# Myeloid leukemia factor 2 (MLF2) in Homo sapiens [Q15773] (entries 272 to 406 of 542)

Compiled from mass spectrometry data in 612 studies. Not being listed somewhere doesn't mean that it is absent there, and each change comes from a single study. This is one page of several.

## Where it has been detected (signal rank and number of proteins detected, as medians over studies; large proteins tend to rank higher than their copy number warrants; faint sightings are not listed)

- HPAC cells  no. 4000 of 6100 (1 study)
- gastric cancer cell lines  no. 4400 of 7500 (1 study)
- kidney  no. 4100 of 6400 (1 study)
- dermal fibroblasts  no. 4100 of 6400 (3 studies, 2000 to 5700)
- WM239A cells  no. 4400 of 7100 (1 study)
- glioblastoma cells  no. 4400 of 7200 (3 studies, 3700 to 5400)
- liver spheroids  no. 4000 of 5900 (1 study)
- AsPC-1 cells  no. 4300 of 6700 (1 study)
- iPSC-derived myoblasts  no. 3900 of 5700 (1 study)
- MCF10A cells  no. 4500 of 7300 (4 studies, 3000 to 4600)
- colorectal cancer organoids  no. 4200 of 6300 (2 studies, 3900 to 4500)
- T-ALL cells  no. 4500 of 7500 (1 study)
- SNU-C5 cells  no. 4700 of 8000 (1 study)
- organotypic epidermis  no. 4300 of 6700 (1 study)
- Huh7 cells (Homo sapiens with SARS coronavirus)  no. 4200 of 6500 (1 study)
- THP-1 cells  no. 4100 of 6100 (3 studies, 1800 to 4200)
- BT-20 cells  no. 4800 of 8100 (1 study)
- breast tumor  no. 4300 of 6700 (1 study)
- Merkel cell carcinoma xenograft tumor (Homo sapiens with Mus musculus)  no. 5500 of 11000 (1 study)
- MEG-01 cells  no. 4600 of 7300 (2 studies, 4500 to 4600)
- medulloblastoma tumor  no. 4800 of 8300 (1 study)
- NB4 cells  no. 4100 of 6000 (1 study)
- pancreatic islets  no. 4400 of 6900 (1 study)
- SNU-C5 cells (Homo sapiens with Escherichia coli)  no. 5100 of 9100 (1 study)
- colorectal tumor  no. 5300 of 10000 (1 study)
- iPSC-derived dopaminergic neurons  no. 5100 of 8800 (1 study)
- iPSC-derived endothelial cells  no. 4500 of 6700 (1 study)
- colon goblet cells  no. 4500 of 6800 (1 study)
- CD8+ CAR-T cells  no. 4400 of 6400 (1 study)
- ARPE-19 cells  no. 5000 of 8300 (1 study)
- H441 cells  no. 4900 of 7700 (2 studies, 4600 to 5100)
- BE(2)-C cells  no. 4800 of 7400 (1 study)
- umbilical vein endothelial cells  no. 4500 of 6500 (1 study)
- HFFF-TERT fibroblasts (Homo sapiens with Human betaherpesvirus 5)  no. 4900 of 7800 (1 study)
- embryonic stem cells  no. 5100 of 8300 (2 studies, 4100 to 6000)
- Huh7 cells (Homo sapiens with MERS coronavirus)  no. 4600 of 6900 (1 study)
- HFFF2 cells (Homo sapiens with Human betaherpesvirus 5)  no. 4600 of 6800 (1 study)
- A549-hACE2 cells  no. 4600 of 6700 (1 study)
- cultured cancer cells  no. 5100 of 8300 (1 study)
- HaCaT cells (Homo sapiens with Human alphaherpesvirus 1)  no. 4600 of 6600 (1 study)
- A549-hACE2 cells (Homo sapiens with Severe acute respiratory syndrome coronavirus 2)  no. 4600 of 6700 (1 study)
- MDA-MB-468 cells  no. 4600 of 6700 (1 study)
- aortic endothelial cells  no. 5200 of 8600 (1 study)
- urothelial cells (Homo sapiens with BK polyomavirus)  no. 4900 of 7500 (1 study)
- urothelial cells  no. 4900 of 7500 (1 study)
- SK-MEL-28 cells  no. 6000 of 11000 (1 study)
- microglia  no. 4900 of 7200 (1 study)
- foreskin fibroblasts  no. 4900 of 7200 (1 study)
- lung endothelial cells  no. 5400 of 8500 (1 study)
- brain endothelial cells  no. 5400 of 8500 (1 study)
- HUVEC  no. 5500 of 8900 (2 studies, 5400 to 5700)
- liver endothelial cells  no. 5500 of 8400 (1 study)
- endothelial colony forming cells  no. 5400 of 8300 (1 study)
- kidney endothelial cells  no. 5500 of 8500 (1 study)
- NCI-H660 cells  no. 6000 of 9500 (1 study)
- blood outgrowth endothelial cells  no. 5600 of 8300 (1 study)
- KCNR cells  no. 5800 of 8700 (1 study)
- LS180 cells  no. 6500 of 11000 (1 study)
- kidney tubular epithelial cells  no. 6000 of 9200 (1 study)
- COR-L24 cells  no. 5800 of 8500 (1 study)
- PSN1 cells  no. 5900 of 8900 (1 study)
- cardiac endothelial cells  no. 5800 of 8400 (1 study)
- 1321N1 cells  no. 7100 of 11000 (1 study)

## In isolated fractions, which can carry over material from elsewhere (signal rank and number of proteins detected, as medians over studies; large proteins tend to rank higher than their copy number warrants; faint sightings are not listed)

- virions (Zaire ebolavirus with Homo sapiens)  no. 210 of 3300 (1 study)
- frontal cortex, sarkosyl-insoluble fraction  no. 340 of 2100 (1 study)
- H1299 cells, nuclear inclusions  no. 670 of 3300 (1 study)
- KE-37 cells, centrosomes  no. 660 of 3000 (1 study)
- naive pluripotent stem cells, chromatin  no. 960 of 5600 (1 study)
- foreskin fibroblasts, nucleus  no. 960 of 4500 (1 study)
- IMR-90 cells, insoluble fraction  no. 1300 of 7300 (1 study)
- HEK293F cells, nucleus  no. 1200 of 5100 (1 study)
- NB-EBC1 cells, plasma membrane  no. 1300 of 5000 (1 study)
- angular gyrus, sarkosyl-insoluble fraction  no. 1600 of 7500 (1 study)
- engineered vascular tissue, ECM-enriched extract (guanidine)  no. 2200 of 7800 (1 study)

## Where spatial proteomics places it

- nucleus  MRC-5 cells, fibroblasts, SGBS adipocytes, SGBS preadipocytes
- cytosol  U2OS cells, HEK293 cells, CFBE41o- cells

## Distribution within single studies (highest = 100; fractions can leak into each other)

- HCC1954 cells 100, HCC1569 cells 87, HCC1187 cells 81, HCC1937 cells 72, down to LCC2 cells 54
- SUM185PE cells 100, HCC1937 cells 93, BT-549 cells 80, MDA-MB-468 cells 61, down to MDA-MB-231 cells 50
- SK-MEL-1 cells 100, G-361 cells 94, SK-MEL-3 cells 93, A375 cells 62, down to SH-4 cells 49
- RPMI-8402 cells 100, MOLT-3 cells 88, KARPAS-45 cells 83, DND-41 cells 83, down to MHH-CALL-4 cells 36
- KYSE-270 cells 100, TT cells 79, SU.86.86 cells 56, COR-L24 cells 26
- HuH-6 cells 100, HuH-1 cells 95, PH5CH hepatocytes 93, Huh7 cells 86, down to SNU-387 cells 35
- MIA PaCa-2 cells 100, SW1990 cells 41, HPAC cells 29, AsPC-1 cells 27, down to Panc 10.05 cells 3
- Huh-6 cells 100, HuH-1 cells 96, PH5CH cells 92, Huh7 cells 86, down to SNU-387 cells 35
- CaOV3 cells 100, JHOC-5 cells 65, IGROV1 cells 64, A2780 cells 60, down to SK-OV-3 cells 24
- fractions of HEK293T cells: REEP5-positive ER membrane vesicles 100, microsomes 60, whole 42

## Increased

- 22Rv1 prostate cancer cells vs benign RWPE-1 cells, both in MEM, in human 22Rv1 prostate cancer cells vs human RWPE-1 benign prostate epithelial cells: 8.9x (n=3)
- A922500 (DGAT1 inhibitor, 72 h) vs untreated, in human A375 melanoma cells: 1.5x (n=3)
- actinomycin D + nutlin-3a vs untreated, in human A549 lung carcinoma cells (lysate): 4.3x (n=3)
- NS1 G184R vs NS1 G184 virus (F103/M106 background), in human A549 cells: 1.6x (n=6)
- NS1 G184R vs NS1 G184 virus (dsRNA-binding mutant, F103/M106 background), in human A549 cells: 3.2x (n=6)
- TGS1 knockdown vs control shRNA, in human acute myeloid leukaemia cells: 1.6x (n=3)
- term vs second trimester gestation, in extracellular vesicles isolated from human amniotic fluid: 4.4x (n=6)
- EBV infection (2 days) vs uninfected, in primary B cells isolated from human peripheral blood and cultured: 1.9x (n=3)
- heat shock vs control, in crude chromatin fraction of human HEK293 cells: 3.7x (n=3)
- heat shock followed by recovery vs control, in crude chromatin fraction of human HEK293 cells: 3.6x (n=3)
- Httex1 72Q vs Httex1 16Q, in urea-soluble insoluble fraction of human HEK293 cells transfected with huntingtin exon 1 constructs: 250x (n=3)
- Httex1 72Q-GFP vs GFP alone, in urea-soluble insoluble fraction of human HEK293 cells transfected with huntingtin exon 1 constructs: 75x (n=3)
- MG132 vs untreated, in wild type, in mitochondria isolated from human HEK293 cells: 4.7x (n=3)
- chronic heat stress 39 °C for 4 days vs 37 °C, wild type, in human HEK293T cells: 1.9x (n=3)
- MG132 vs DMSO in cysteine-free medium, in human HEK293T cells: 1.7x (n=4)
- MLN4924 vs DMSO in cysteine-free medium, in human HEK293T cells: 1.7x (n=4)
- LYSET knockout vs wild type, in lysosomes purified from human HEK293T cells: 4.8x (n=3)
- MG132 (from 2 h after infection) vs no MG132, in vaccinia virus infection at 12 h, in human HFFF-TERT fibroblasts: 2.3x (n=3)
- elesclomol with CuCl2 vs vehicle (DMSO), in human HT-1080 fibrosarcoma cells: 1.8x (n=3)
- 8 uM Bortezomib (4 h) vs untreated, proliferative cells, in human IMR90 lung fibroblasts: 1.6x (n=4)
- 8 uM Bortezomib (4 h) vs untreated, senescent cells, in human IMR90 lung fibroblasts: 1.6x (n=4)
- iPSC 201B7 vs parental dermal fibroblasts, in human induced pluripotent stem cells 201B7 vs human dermal fibroblasts HDF1388 in culture: 2.5x (n=3)
- JC polyomavirus infection (day 21) vs mock infection, in small extracellular vesicles from the supernatant of human iPSC-derived astrocytes: 2x (n=4)
- passage 0 vs day 17 of differentiation, in human induced pluripotent stem cells differentiated into keratinocytes in culture: 1.9x (n=5)
- day 4 of differentiation vs day 0 iPSCs, in human Ff-I01 iPSCs differentiated into hepatocyte-like cells in 2D culture: 1.4x (n=2)
- day 7 of differentiation vs day 0 iPSCs, in human Ff-I01 iPSCs differentiated into hepatocyte-like cells in 2D culture: 1.9x (n=3)
- activation for 18 h vs unstimulated, in human Jurkat T cells: 1.5x (n=3)
- aortic valve stenosis vs mitral valve regurgitation, in left ventricular myocardial tissue of human adults: 1.7x (n=17)
- severe alcohol-related hepatitis vs healthy liver, in RIPA-insoluble protein fraction of human liver tissue: 4.9x (n=11)
- severe alcohol-related hepatitis vs alcohol-related cirrhosis, in RIPA-insoluble protein fraction of human liver tissue: 13x (n=11)
- LNCaP prostate cancer cells vs benign RWPE-1 cells, both in MEM, in human LNCaP prostate cancer cells vs human RWPE-1 benign prostate epithelial cells: 2.3x (n=3)
- lung tumor vs normal tumor-adjacent tissue, in lung tissue of non-small cell lung cancer patients: 2x (n=25)
- squamous cell carcinoma vs adenocarcinoma, in early-stage non-small cell lung cancer tumours: 1.4x (n=32)
- stimulation (anti-CD3/CD28, IL-12, IL-18, 18 h) vs IL-2 only, in IL-2 expanded human MAIT cells isolated from blood and cultured: 2x (n=4)
- tamoxifen-resistant (TAMR) cells with 4-hydroxytamoxifen vs parental cells in normal medium, in human MCF7 breast cancer cells: 1.6x (n=3)
- cisplatin-resistant vs cisplatin-sensitive, in human MDA-MB-231 triple-negative breast cancer cells: 2x (n=3)
- CPYPP (10 µM, 24 h) vs untreated, in human MDA-MB-435 cells: 1.7x (n=2)
- talazoparib (50 nM, 48 h) vs DMSO, in human MEL202 uveal melanoma cells with SF3B1 R625G mutation: 1.5x (n=3)
- formalin-fixed paraffin-embedded vs fresh frozen preservation, in WHO grade I meningioma tumour tissue from patients: 3.7x (n=8)
- 3 nM carfilzomib (16 h) vs DMSO, in human OPM2 multiple myeloma cells: 1.4x (n=3)
- PC3 prostate cancer cells vs benign RWPE-1 cells, both in MEM, in human PC3 prostate cancer cells vs human RWPE-1 benign prostate epithelial cells: 2.3x (n=3)
- synovial sarcoma vs undifferentiated pleomorphic sarcoma, in formalin-fixed paraffin-embedded soft tissue sarcoma tumours from patients: 1.8x (n=8)

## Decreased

- long-term zinc treatment vs untreated, in human 22Rv1 prostate cancer cells: 1.7x (n=3)
- CR-1-31-B (10 nM, 36 h) vs DMSO, in human A375 melanoma cells: 3.1x (n=4)
- CR-1-31-B (10 nM, 36 h) vs DMSO, in BRAF-inhibitor-resistant human A375R melanoma cells selected with PLX4032: 5.5x (n=4)
- A. baumannii outer membrane vesicles (100 μg/ml, 3 h) vs PBS, in human A549 lung epithelial cells: 1.8x (n=5)
- SARS-CoV-2 infection (24 h) vs mock, in human A549-ACE2 cells: 1.9x (n=4)
- SARS-CoV-2 infection (24 h) vs uninfected, in human A549-ACE2 cells: 1.7x (n=2)
- c9+FTLD-TDP vs healthy control, in brain tissue from human donors: 2.5x (n=10)